**Amuc_2167 (oligopeptidase A) in Akkermansia muciniphila [B2UPU6]**

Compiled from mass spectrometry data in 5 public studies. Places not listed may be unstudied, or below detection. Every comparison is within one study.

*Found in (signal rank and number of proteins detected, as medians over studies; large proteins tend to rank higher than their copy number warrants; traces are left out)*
• cultured cells	#160 of 710 (3 studies, 140 to 540)
• feces (Mus musculus with Bacteroides caecimuris with Akkermansia muciniphila)	#1800 of 3900 (1 study)

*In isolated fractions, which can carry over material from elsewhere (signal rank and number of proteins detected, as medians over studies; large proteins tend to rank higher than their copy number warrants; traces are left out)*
• cultured cells, EV-free supernatant	#65 of 1000 (1 study)

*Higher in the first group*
• feces of gnotobiotic mice colonized with Bacteroides caecimuris; added Akkermansia muciniphila vs Bacteroides caecimuris alone, in control mice: quantified only in wild type, +Akkermansia (n=6)
• feces of gnotobiotic mice colonized with Bacteroides caecimuris; added Akkermansia muciniphila vs Bacteroides caecimuris alone, in Hsp60-deleted mice: quantified only in Hsp60 deletion, +Akkermansia (n=6)

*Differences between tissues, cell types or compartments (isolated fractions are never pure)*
• secreted fractions of Akkermansia muciniphila culture medium; extracellular vesicles vs EV-free supernatant: 2600x lower (n=3)